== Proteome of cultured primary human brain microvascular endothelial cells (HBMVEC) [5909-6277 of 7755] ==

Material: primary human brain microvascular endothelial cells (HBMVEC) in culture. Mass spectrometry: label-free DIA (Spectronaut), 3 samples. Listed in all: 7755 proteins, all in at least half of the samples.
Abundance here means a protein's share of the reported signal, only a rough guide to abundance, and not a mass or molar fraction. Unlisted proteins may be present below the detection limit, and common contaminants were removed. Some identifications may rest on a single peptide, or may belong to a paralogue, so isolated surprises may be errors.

5909. MBP – Myelin basic protein	9 ppm
5910. CENATAC – Centrosomal AT-AC splicing factor	9 ppm
5911. PDXP – Chronophin	9 ppm
5912. SAMD9 – Sterile alpha motif domain-containing protein 9	9 ppm
5913. ZNF592 – Zinc finger protein 592	9 ppm
5914. TMEM147 – BOS complex subunit TMEM147	9 ppm
5915. MRTFA – Myocardin-related transcription factor A	9 ppm
5916. MRGBP – MRG/MORF4L-binding protein	9 ppm
5917. ARRB2 – Beta-arrestin-2	9 ppm
5918. HAUS5 – HAUS augmin-like complex subunit 5	9 ppm
5919. CKAP2L – Cytoskeleton-associated protein 2-like	9 ppm
5920. SYNC – Syncoilin	9 ppm
5921. ABCA3 – Phospholipid-transporting ATPase ABCA3	9 ppm
5922. PRIM2 – DNA primase large subunit	9 ppm
5923. NABP1/NABP2 – SOSS complex subunit B2	9 ppm
5924. PLAU – Urokinase-type plasminogen activator	9 ppm
5925. CFTR – Cystic fibrosis transmembrane conductance regulator	9 ppm
5926. NECTIN3 – Nectin-3	9 ppm
5927. NGEF – Ephexin-1	9 ppm
5928. TSKU – Tsukushi	8.9 ppm
5929. PLEKHO1 – Pleckstrin homology domain-containing family O member 1	8.9 ppm
5930. VPS37B – Vacuolar protein sorting-associated protein 37B	8.9 ppm
5931. DNMT3A – DNA (cytosine-5)-methyltransferase 3A	8.9 ppm
5932. SSH3 – Protein phosphatase Slingshot homolog 3	8.9 ppm
5933. PRCC – Proline-rich protein PRCC	8.9 ppm
5934. AP4B1 – AP-4 complex subunit beta-1	8.9 ppm
5935. GPR180 – Integral membrane protein GPR180	8.9 ppm
5936. MRPS5 – Small ribosomal subunit protein uS5m	8.9 ppm
5937. MYCBP2 – E3 ubiquitin-protein ligase MYCBP2	8.9 ppm
5938. RFX5 – DNA-binding protein RFX5	8.9 ppm
5939. NSUN6 – tRNA (cytosine(72)-C(5))-methyltransferase NSUN6	8.9 ppm
5940. ZMYM2 – Zinc finger MYM-type protein 2	8.9 ppm
5941. OSGEPL1 – tRNA N6-adenosine threonylcarbamoyltransferase, mitochondrial	8.9 ppm
5942. PTPN2 – Tyrosine-protein phosphatase non-receptor type 2	8.9 ppm
5943. ENC1 – Ectoderm-neural cortex protein 1	8.9 ppm
5944. TMTC1 – Protein O-mannosyl-transferase TMTC1	8.9 ppm
5945. RYBP – RING1 and YY1-binding protein	8.8 ppm
5946. SMG6 – Telomerase-binding protein EST1A	8.8 ppm
5947. MAPK7 – Mitogen-activated protein kinase 7	8.8 ppm
5948. CNOT4 – CCR4-NOT transcription complex subunit 4	8.8 ppm
5949. COPZ2 – Coatomer subunit zeta-2	8.8 ppm
5950. SOS1 – Son of sevenless homolog 1	8.8 ppm
5951. RAB11FIP3 – Rab11 family-interacting protein 3	8.8 ppm
5952. DCAF5 – DDB1- and CUL4-associated factor 5	8.8 ppm
5953. SLC43A2 – Large neutral amino acids transporter small subunit 4	8.8 ppm
5954. ADORA3 – Adenosine receptor A3	8.8 ppm
5955. ELL – RNA polymerase II elongation factor ELL	8.8 ppm
5956. CLCN3 – H(+)/Cl(-) exchange transporter 3	8.8 ppm
5957. ETV6 – Transcription factor ETV6	8.8 ppm
5958. PKD2 – Polycystin-2	8.8 ppm
5959. SPTY2D1 – Protein SPT2 homolog	8.8 ppm
5960. CHIC2 – Cysteine-rich hydrophobic domain-containing protein 2	8.7 ppm
5961. NAGPA – N-acetylglucosamine-1-phosphodiester alpha-N-acetylglucosaminidase	8.7 ppm
5962. ALKBH1 – Nucleic acid dioxygenase ALKBH1	8.7 ppm
5963. CIC – Protein capicua homolog	8.7 ppm
5964. KIF20A – Kinesin-like protein KIF20A	8.7 ppm
5965. TUBGCP6 – Gamma-tubulin complex component 6	8.7 ppm
5966. FLRT2 – Leucine-rich repeat transmembrane protein FLRT2	8.7 ppm
5967. BLOC1S3 – Biogenesis of lysosome-related organelles complex 1 subunit 3	8.7 ppm
5968. AFF4 – AF4/FMR2 family member 4	8.7 ppm
5969. RIOK3 – Serine/threonine-protein kinase RIO3	8.7 ppm
5970. MED21 – Mediator of RNA polymerase II transcription subunit 21	8.7 ppm
5971. TRMT5 – tRNA (guanine(37)-N(1))-methyltransferase	8.7 ppm
5972. FARP2 – FERM, ARHGEF and pleckstrin domain-containing protein 2	8.7 ppm
5973. ZWILCH – Protein zwilch homolog	8.7 ppm
5974. YJU2 – Splicing factor YJU2	8.7 ppm
5975. ANAPC2 – Anaphase-promoting complex subunit 2	8.7 ppm
5976. AGPAT4 – 1-acyl-sn-glycerol-3-phosphate acyltransferase delta	8.6 ppm
5977. TBPL1 – TATA box-binding protein-like 1	8.6 ppm
5978. ITPKC – Inositol-trisphosphate 3-kinase C	8.6 ppm
5979. CHKA – Choline kinase alpha	8.6 ppm
5980. KLHDC4 – Kelch domain-containing protein 4	8.6 ppm
5981. PI4K2B – Phosphatidylinositol 4-kinase type 2-beta	8.6 ppm
5982. PNISR – Arginine/serine-rich protein PNISR	8.6 ppm
5983. TRMT10A – tRNA methyltransferase 10 homolog A	8.6 ppm
5984. THNSL1 – Threonine synthase-like 1	8.6 ppm
5985. AP5S1 – AP-5 complex subunit sigma-1	8.6 ppm
5986. KANK1 – KN motif and ankyrin repeat domain-containing protein 1	8.6 ppm
5987. RINT1 – RAD50-interacting protein 1	8.6 ppm
5988. ASNSD1 – Asparagine synthetase domain-containing protein 1	8.6 ppm
5989. KIF15 – Kinesin-like protein KIF15	8.6 ppm
5990. SYF2 – Pre-mRNA-splicing factor SYF2	8.6 ppm
5991. TADA2B – Transcriptional adapter 2-beta	8.6 ppm
5992. TIMM17B – Mitochondrial import inner membrane translocase subunit Tim17-B	8.6 ppm
5993. MRC2 – C-type mannose receptor 2	8.5 ppm
5994. BLTP1 – Bridge-like lipid transfer protein family member 1	8.5 ppm
5995. GSTZ1 – Maleylacetoacetate isomerase	8.5 ppm
5996. HECTD4 – Probable E3 ubiquitin-protein ligase HECTD4	8.5 ppm
5997. MITD1 – MIT domain-containing protein 1	8.5 ppm
5998. METTL15 – 12S rRNA N(4)-cytidine methyltransferase METTL15	8.5 ppm
5999. PTAR1 – Protein prenyltransferase alpha subunit repeat-containing protein 1	8.5 ppm
6000. BLOC1S2 – Biogenesis of lysosome-related organelles complex 1 subunit 2	8.5 ppm
6001. FGF2 – Fibroblast growth factor 2	8.5 ppm
6002. LSM5 – U6 snRNA-associated Sm-like protein LSm5	8.5 ppm
6003. SLC7A6 – Y+L amino acid transporter 2	8.5 ppm
6004. BAIAP2 – BAR/IMD domain-containing adapter protein 2	8.4 ppm
6005. MTHFS – 5-formyltetrahydrofolate cyclo-ligase	8.4 ppm
6006. FUCA2 – Plasma alpha-L-fucosidase	8.4 ppm
6007. RPS6KB2 – Ribosomal protein S6 kinase beta-2	8.4 ppm
6008. RRP36 – Ribosomal RNA processing protein 36 homolog	8.4 ppm
6009. PLA2G12A – Group XIIA secretory phospholipase A2	8.4 ppm
6010. PTPN21 – Tyrosine-protein phosphatase non-receptor type 21	8.4 ppm
6011. MED28 – Mediator of RNA polymerase II transcription subunit 28	8.4 ppm
6012. FBXO28 – F-box only protein 28	8.4 ppm
6013. GPATCH11 – G patch domain-containing protein 11	8.4 ppm
6014. PCBD2 – Pterin-4-alpha-carbinolamine dehydratase 2	8.4 ppm
6015. ZEB2 – Zinc finger E-box-binding homeobox 2	8.4 ppm
6016. CYBC1 – Cytochrome b-245 chaperone 1	8.4 ppm
6017. SLC1A4 – Neutral amino acid transporter A	8.4 ppm
6018. LIPA – Lysosomal acid lipase/cholesteryl ester hydrolase	8.4 ppm
6019. CHCHD6 – MICOS complex subunit MIC25	8.3 ppm
6020. RAB24 – Ras-related protein Rab-24	8.3 ppm
6021. ZC3H8 – Zinc finger CCCH domain-containing protein 8	8.3 ppm
6022. POMK – Protein O-mannose kinase	8.3 ppm
6023. PREPL – Prolyl endopeptidase-like	8.3 ppm
6024. FCSK – L-fucose kinase	8.3 ppm
6025. ARV1 – Protein ARV1	8.3 ppm
6026. CMA1 – Chymase	8.3 ppm
6027. DTNA – Dystrobrevin alpha	8.3 ppm
6028. MT-CO3 – Cytochrome c oxidase subunit 3	8.3 ppm
6029. MAPKAPK3 – MAP kinase-activated protein kinase 3	8.3 ppm
6030. MAP2K7 – Dual specificity mitogen-activated protein kinase kinase 7	8.3 ppm
6031. DHRS11 – Dehydrogenase/reductase SDR family member 11	8.3 ppm
6032. BTBD2 – BTB/POZ domain-containing protein 2	8.3 ppm
6033. RAB2B – Ras-related protein Rab-2B	8.3 ppm
6034. SPTBN2 – Spectrin beta chain, non-erythrocytic 2	8.2 ppm
6035. TYW5 – tRNA wybutosine-synthesizing protein 5	8.2 ppm
6036. ACTR8 – Actin-related protein 8	8.2 ppm
6037. LYSMD2 – LysM and putative peptidoglycan-binding domain-containing protein 2	8.2 ppm
6038. NCAPH2 – Condensin-2 complex subunit H2	8.2 ppm
6039. PRIM1 – DNA primase small subunit	8.2 ppm
6040. ZFAND6 – AN1-type zinc finger protein 6	8.2 ppm
6041. TMEM88 – Transmembrane protein 88	8.2 ppm
6042. ARHGAP27 – Rho GTPase-activating protein 27	8.2 ppm
6043. PLAAT3 – Phospholipase A and acyltransferase 3	8.2 ppm
6044. DDHD2 – Triacylglycerol hydrolase DDHD2	8.1 ppm
6045. NMI – N-myc-interactor	8.1 ppm
6046. RAF1 – RAF proto-oncogene serine/threonine-protein kinase	8.1 ppm
6047. COQ5 – 2-methoxy-6-polyprenyl-1,4-benzoquinol methylase, mitochondrial	8.1 ppm
6048. SH3BP5 – SH3 domain-binding protein 5	8.1 ppm
6049. NDOR1 – NADPH-dependent diflavin oxidoreductase 1	8.1 ppm
6050. SDHD – Succinate dehydrogenase [ubiquinone] cytochrome b small subunit, mitochondrial	8.1 ppm
6051. CSNK1G1 – Casein kinase I isoform gamma-1	8.1 ppm
6052. DDX60L – Probable ATP-dependent RNA helicase DDX60-like	8.1 ppm
6053. SDCCAG8 – Serologically defined colon cancer antigen 8	8.1 ppm
6054. CDR2 – Cerebellar degeneration-related protein 2	8.1 ppm
6055. TPBG – Trophoblast glycoprotein	8.1 ppm
6056. CYB5R2 – NADH-cytochrome b5 reductase 2	8.1 ppm
6057. ERGIC2 – Endoplasmic reticulum-Golgi intermediate compartment protein 2	8.1 ppm
6058. GTF2H1 – General transcription factor IIH subunit 1	8.1 ppm
6059. TBC1D8 – TBC1 domain family member 8	8.1 ppm
6060. WASF1 – Actin-binding protein WASF1	8.1 ppm
6061. GULP1 – PTB domain-containing engulfment adapter protein 1	8.1 ppm
6062. RABL2A/RABL2B – Rab-like protein 2A	8.1 ppm
6063. USP32 – Ubiquitin carboxyl-terminal hydrolase 32	8 ppm
6064. RCOR1 – REST corepressor 1	8 ppm
6065. ANAPC13 – Anaphase-promoting complex subunit 13	8 ppm
6066. NFKBIA – NF-kappa-B inhibitor alpha	8 ppm
6067. CYP2S1 – Cytochrome P450 2S1	8 ppm
6068. MFGE8 – Lactadherin	8 ppm
6069. TUT1 – Speckle targeted PIP5K1A-regulated poly(A) polymerase	8 ppm
6070. HAUS3 – HAUS augmin-like complex subunit 3	8 ppm
6071. DHX33 – ATP-dependent RNA helicase DHX33	8 ppm
6072. SMARCAL1 – SWI/SNF-related matrix-associated actin-dependent regulator of chromatin subfamily A-like protein 1	8 ppm
6073. SLC25A35 – Solute carrier family 25 member 35	8 ppm
6074. IP6K1 – Inositol hexakisphosphate kinase 1	8 ppm
6075. SNIP1 – Smad nuclear-interacting protein 1	8 ppm
6076. FAM174A – Membrane protein FAM174A	8 ppm
6077. CARD8 – Caspase recruitment domain-containing protein 8	8 ppm
6078. KANK2 – KN motif and ankyrin repeat domain-containing protein 2	8 ppm
6079. RNF169 – E3 ubiquitin-protein ligase RNF169	8 ppm
6080. TNIP1 – TNFAIP3-interacting protein 1	8 ppm
6081. SLC12A6 – Solute carrier family 12 member 6	8 ppm
6082. FYTTD1 – UAP56-interacting factor	8 ppm
6083. KIF16B – Kinesin-like protein KIF16B	8 ppm
6084. GABPB1 – GA-binding protein subunit beta-1	8 ppm
6085. ALG3 – Dol-P-Man:Man(5)GlcNAc(2)-PP-Dol alpha-1,3-mannosyltransferase	8 ppm
6086. LRWD1 – Leucine-rich repeat and WD repeat-containing protein 1	8 ppm
6087. GSTT1 – Glutathione S-transferase theta-1	7.9 ppm
6088. OGFRL1 – Opioid growth factor receptor-like protein 1	7.9 ppm
6089. EVI5L – EVI5-like protein	7.9 ppm
6090. MPLKIP – M-phase-specific PLK1-interacting protein	7.9 ppm
6091. MTHFR – Methylenetetrahydrofolate reductase (NADPH)	7.9 ppm
6092. PLCL2 – Inactive phospholipase C-like protein 2	7.9 ppm
6093. CYFIP2 – Cytoplasmic FMR1-interacting protein 2	7.9 ppm
6094. CHCHD7 – Coiled-coil-helix-coiled-coil-helix domain-containing protein 7	7.9 ppm
6095. TUBGCP5 – Gamma-tubulin complex component 5	7.9 ppm
6096. MON1B – Vacuolar fusion protein MON1 homolog B	7.9 ppm
6097. ABRAXAS1 – BRCA1-A complex subunit Abraxas 1	7.9 ppm
6098. POU2F2 – POU domain, class 2, transcription factor 2	7.9 ppm
6099. SPIRE1 – Protein spire homolog 1	7.9 ppm
6100. TMEM70 – Transmembrane protein 70, mitochondrial	7.9 ppm
6101. MED19 – Mediator of RNA polymerase II transcription subunit 19	7.9 ppm
6102. SMYD3 – Histone-lysine N-methyltransferase SMYD3	7.9 ppm
6103. CYB5R4 – Cytochrome b5 reductase 4	7.8 ppm
6104. CC2D2A – Coiled-coil and C2 domain-containing protein 2A	7.8 ppm
6105. TREX1 – Three-prime repair exonuclease 1	7.8 ppm
6106. CDC20 – Cell division cycle protein 20 homolog	7.8 ppm
6107. TMEM127 – Transmembrane protein 127	7.8 ppm
6108. ARL15 – ADP-ribosylation factor-like protein 15	7.8 ppm
6109. MORC2 – ATPase MORC2	7.8 ppm
6110. RNF167 – E3 ubiquitin-protein ligase RNF167	7.8 ppm
6111. GPN3 – GPN-loop GTPase 3	7.7 ppm
6112. RAPGEF6 – Rap guanine nucleotide exchange factor 6	7.7 ppm
6113. TCN2 – Transcobalamin-2	7.7 ppm
6114. GALT – Galactose-1-phosphate uridylyltransferase	7.7 ppm
6115. FAM76B – Protein FAM76B	7.7 ppm
6116. SYVN1 – E3 ubiquitin-protein ligase synoviolin	7.7 ppm
6117. MECOM – Histone-lysine N-methyltransferase MECOM	7.7 ppm
6118. MED31 – Mediator of RNA polymerase II transcription subunit 31	7.7 ppm
6119. ST3GAL6 – Type 2 lactosamine alpha-2,3-sialyltransferase	7.7 ppm
6120. CIAO3 – Cytosolic iron-sulfur assembly component 3	7.7 ppm
6121. ZNF280C – Zinc finger protein 280C	7.7 ppm
6122. BOK – Bcl-2-related ovarian killer protein	7.7 ppm
6123. ZMYND11 – Zinc finger MYND domain-containing protein 11	7.7 ppm
6124. MLST8 – Target of rapamycin complex subunit LST8	7.6 ppm
6125. CTNNAL1 – Alpha-catulin	7.6 ppm
6126. SEPSECS – O-phosphoseryl-tRNA(Sec) selenium transferase	7.6 ppm
6127. LTBP2 – Latent-transforming growth factor beta-binding protein 2	7.6 ppm
6128. SAMD1 – Sterile alpha motif domain-containing protein 1	7.6 ppm
6129. SLC44A4 – Choline transporter-like protein 4	7.6 ppm
6130. GDAP2 – Ganglioside-induced differentiation-associated protein 2	7.6 ppm
6131. ZNF622 – Cytoplasmic 60S subunit biogenesis factor ZNF622	7.6 ppm
6132. ZNF143 – Zinc finger protein 143	7.6 ppm
6133. SPIN1 – Spindlin-1	7.6 ppm
6134. EIF4ENIF1 – Eukaryotic translation initiation factor 4E transporter	7.6 ppm
6135. WDR47 – WD repeat-containing protein 47	7.6 ppm
6136. SULF2 – Extracellular sulfatase Sulf-2	7.6 ppm
6137. TGS1 – Trimethylguanosine synthase	7.6 ppm
6138. APBA3 – Amyloid-beta A4 precursor protein-binding family A member 3	7.6 ppm
6139. ARL5B – ADP-ribosylation factor-like protein 5B	7.6 ppm
6140. ZNF330 – Zinc finger protein 330	7.6 ppm
6141. NSD1 – Histone-lysine N-methyltransferase, H3 lysine-36 specific	7.6 ppm
6142. RAB28 – Ras-related protein Rab-28	7.6 ppm
6143. LIN37 – Protein lin-37 homolog	7.6 ppm
6144. PLA2G7 – Platelet-activating factor acetylhydrolase	7.6 ppm
6145. TTK – Dual specificity protein kinase TTK	7.6 ppm
6146. TMEM243 – Transmembrane protein 243	7.5 ppm
6147. BCAR3 – Breast cancer anti-estrogen resistance protein 3	7.5 ppm
6148. UQCC1 – Ubiquinol-cytochrome c reductase complex assembly factor 1	7.5 ppm
6149. BBX – HMG box transcription factor BBX	7.5 ppm
6150. ARRDC1 – Arrestin domain-containing protein 1	7.5 ppm
6151. CDC42SE2 – CDC42 small effector protein 2	7.5 ppm
6152. ROR1 – Inactive tyrosine-protein kinase transmembrane receptor ROR1	7.5 ppm
6153. TDP2 – Tyrosyl-DNA phosphodiesterase 2	7.5 ppm
6154. MTSS1 – Protein MTSS 1	7.5 ppm
6155. ALG14 – UDP-N-acetylglucosamine transferase subunit ALG14	7.5 ppm
6156. SCAPER – S phase cyclin A-associated protein in the endoplasmic reticulum	7.5 ppm
6157. SKA3 – Spindle and kinetochore-associated protein 3	7.5 ppm
6158. PPP1R9A – Neurabin-1	7.5 ppm
6159. ELP4 – Elongator complex protein 4	7.5 ppm
6160. TMEM120A – Transmembrane protein 120A	7.5 ppm
6161. HIRIP3 – HIRA-interacting protein 3	7.5 ppm
6162. RANGRF – Ran guanine nucleotide release factor	7.5 ppm
6163. NKAPD1 – Uncharacterized protein NKAPD1	7.5 ppm
6164. CCDC82 – Coiled-coil domain-containing protein 82	7.5 ppm
6165. UIMC1 – BRCA1-A complex subunit RAP80	7.4 ppm
6166. DHTKD1 – 2-oxoadipate dehydrogenase complex component E1	7.4 ppm
6167. CROT – Peroxisomal carnitine O-octanoyltransferase	7.4 ppm
6168. NUB1 – NEDD8 ultimate buster 1	7.4 ppm
6169. BMP6 – Bone morphogenetic protein 6	7.4 ppm
6170. SHB – SH2 domain-containing adapter protein B	7.4 ppm
6171. ITFG2 – KICSTOR complex protein ITFG2	7.4 ppm
6172. HPS3 – BLOC-2 complex member HPS3	7.4 ppm
6173. NAB2 – NGFI-A-binding protein 2	7.4 ppm
6174. STK11IP – Serine/threonine-protein kinase 11-interacting protein	7.4 ppm
6175. SFXN4 – Sideroflexin-4	7.4 ppm
6176. RHBDD3 – Rhomboid domain-containing protein 3	7.4 ppm
6177. EIF1AX – Eukaryotic translation initiation factor 1A, X-chromosomal	7.4 ppm
6178. CXADR – Coxsackievirus and adenovirus receptor	7.4 ppm
6179. KCTD9 – BTB/POZ domain-containing protein KCTD9	7.4 ppm
6180. PTTG1/PTTG2 – Securin	7.4 ppm
6181. FAM219A – Protein FAM219A	7.4 ppm
6182. ZNF618 – Zinc finger protein 618	7.4 ppm
6183. NISCH – Nischarin	7.4 ppm
6184. IPO13 – Importin-13	7.4 ppm
6185. CCR10 – C-C chemokine receptor type 10	7.3 ppm
6186. ST3GAL4 – CMP-N-acetylneuraminate-beta-galactosamide-alpha-2,3-sialyltransferase 4	7.3 ppm
6187. C1orf52 – UPF0690 protein C1orf52	7.3 ppm
6188. HDC – Histidine decarboxylase	7.3 ppm
6189. KATNA1 – Katanin p60 ATPase-containing subunit A1	7.3 ppm
6190. CIZ1 – Cip1-interacting zinc finger protein	7.3 ppm
6191. RXRA – Retinoic acid receptor RXR-alpha	7.3 ppm
6192. GORASP1 – Golgi reassembly-stacking protein 1	7.3 ppm
6193. NR2C2 – Nuclear receptor subfamily 2 group C member 2	7.3 ppm
6194. ERCC5 – DNA excision repair protein ERCC-5	7.3 ppm
6195. SNX33 – Sorting nexin-33	7.3 ppm
6196. ATR – Serine/threonine-protein kinase ATR	7.3 ppm
6197. TXNDC11 – Thioredoxin domain-containing protein 11	7.3 ppm
6198. TBP – TATA-box-binding protein	7.3 ppm
6199. SLC30A6 – Zinc transporter 6	7.2 ppm
6200. HDDC3 – Guanosine-3',5'-bis(diphosphate) 3'-pyrophosphohydrolase MESH1	7.2 ppm
6201. TYMP – Thymidine phosphorylase	7.2 ppm
6202. RENBP – N-acylglucosamine 2-epimerase	7.2 ppm
6203. GFM2 – Ribosome-releasing factor 2, mitochondrial	7.2 ppm
6204. LIMD2 – LIM domain-containing protein 2	7.2 ppm
6205. DPCD – Protein DPCD	7.2 ppm
6206. RAPGEF1 – Rap guanine nucleotide exchange factor 1	7.2 ppm
6207. DONSON – Protein downstream neighbor of Son	7.2 ppm
6208. PSTPIP2 – Proline-serine-threonine phosphatase-interacting protein 2	7.2 ppm
6209. GPATCH8 – G patch domain-containing protein 8	7.1 ppm
6210. RRN3 – RNA polymerase I-specific transcription initiation factor RRN3	7.1 ppm
6211. TIMP1 – Metalloproteinase inhibitor 1	7.1 ppm
6212. TTC19 – Tetratricopeptide repeat protein 19, mitochondrial	7.1 ppm
6213. ENGASE – Cytosolic endo-beta-N-acetylglucosaminidase	7.1 ppm
6214. COMTD1 – Catechol O-methyltransferase domain-containing protein 1	7.1 ppm
6215. KLHL42 – Kelch-like protein 42	7.1 ppm
6216. TMEM258 – Dolichyl-diphosphooligosaccharide--protein glycosyltransferase subunit TMEM258	7.1 ppm
6217. RNASET2 – Ribonuclease T2	7.1 ppm
6218. UBN1 – Ubinuclein-1	7.1 ppm
6219. CAMLG – Guided entry of tail-anchored proteins factor CAMLG	7.1 ppm
6220. KIF21A – Kinesin-like protein KIF21A	7.1 ppm
6221. EGFL7 – Epidermal growth factor-like protein 7	7.1 ppm
6222. APBA1 – Amyloid-beta A4 precursor protein-binding family A member 1	7.1 ppm
6223. VPS37C – Vacuolar protein sorting-associated protein 37C	7.1 ppm
6224. FLT4 – Vascular endothelial growth factor receptor 3	7.1 ppm
6225. SUFU – Suppressor of fused homolog	7.1 ppm
6226. ZFC3H1 – Zinc finger C3H1 domain-containing protein	7 ppm
6227. AURKB – Aurora kinase B	7 ppm
6228. WNK3 – Serine/threonine-protein kinase WNK3	7 ppm
6229. CCM2 – Cerebral cavernous malformations 2 protein	7 ppm
6230. PKP4 – Plakophilin-4	7 ppm
6231. CCN1 – CCN family member 1	7 ppm
6232. CENPX – Centromere protein X	7 ppm
6233. C4BPA – C4b-binding protein alpha chain	7 ppm
6234. TIMELESS – Protein timeless homolog	7 ppm
6235. N4BP1 – NEDD4-binding protein 1	7 ppm
6236. USF1 – Upstream stimulatory factor 1	7 ppm
6237. KCT2 – Keratinocyte-associated transmembrane protein 2	7 ppm
6238. TMEM128 – Transmembrane protein 128	7 ppm
6239. TRAPPC10 – Trafficking protein particle complex subunit 10	7 ppm
6240. JARID2 – Protein Jumonji	7 ppm
6241. GPATCH1 – G patch domain-containing protein 1	7 ppm
6242. EPDR1 – Mammalian ependymin-related protein 1	7 ppm
6243. GTPBP2 – GTP-binding protein 2	7 ppm
6244. RMND1 – Required for meiotic nuclear division protein 1 homolog	7 ppm
6245. ZSWIM8 – Zinc finger SWIM domain-containing protein 8	7 ppm
6246. PLVAP – Plasmalemma vesicle-associated protein	7 ppm
6247. ARID2 – AT-rich interactive domain-containing protein 2	7 ppm
6248. HAUS2 – HAUS augmin-like complex subunit 2	6.9 ppm
6249. SLC25A46 – Mitochondrial outer membrane protein SLC25A46	6.9 ppm
6250. HPS6 – BLOC-2 complex member HPS6	6.9 ppm
6251. ASNS – Asparagine synthetase [glutamine-hydrolyzing]	6.9 ppm
6252. WIPF1 – WAS/WASL-interacting protein family member 1	6.9 ppm
6253. MANEA – Glycoprotein endo-alpha-1,2-mannosidase	6.9 ppm
6254. ABL2 – Tyrosine-protein kinase ABL2	6.9 ppm
6255. TAMALIN – Protein TAMALIN	6.9 ppm
6256. MCUR1 – Mitochondrial calcium uniporter regulator 1	6.9 ppm
6257. WASHC2C – WASH complex subunit 2C	6.9 ppm
6258. SMG5 – Nonsense-mediated mRNA decay factor SMG5	6.9 ppm
6259. TRIT1 – tRNA dimethylallyltransferase	6.9 ppm
6260. FBXO45 – F-box/SPRY domain-containing protein 1	6.9 ppm
6261. TMEM167B – Protein kish-B	6.9 ppm
6262. MCUB – Calcium uniporter regulatory subunit MCUb, mitochondrial	6.9 ppm
6263. STK17A – Serine/threonine-protein kinase 17A	6.9 ppm
6264. TDRD3 – Tudor domain-containing protein 3	6.9 ppm
6265. FAM124B – Protein FAM124B	6.9 ppm
6266. FEZ2 – Fasciculation and elongation protein zeta-2	6.9 ppm
6267. FRMD5 – FERM domain-containing protein 5	6.8 ppm
6268. NTN4 – Netrin-4	6.8 ppm
6269. TTF2 – Transcription termination factor 2	6.8 ppm
6270. LRCH4 – Leucine-rich repeat and calponin homology domain-containing protein 4	6.8 ppm
6271. PDK3 – [Pyruvate dehydrogenase (acetyl-transferring)] kinase isozyme 3, mitochondrial	6.8 ppm
6272. HUS1 – Checkpoint protein HUS1	6.8 ppm
6273. PSMB10 – Proteasome subunit beta type-10	6.8 ppm
6274. ZNF316 – Zinc finger protein 316	6.8 ppm
6275. USP1 – Ubiquitin carboxyl-terminal hydrolase 1	6.8 ppm
6276. ZNFX1 – NFX1-type zinc finger-containing protein 1	6.8 ppm
6277. SUZ12 – Polycomb protein SUZ12	6.8 ppm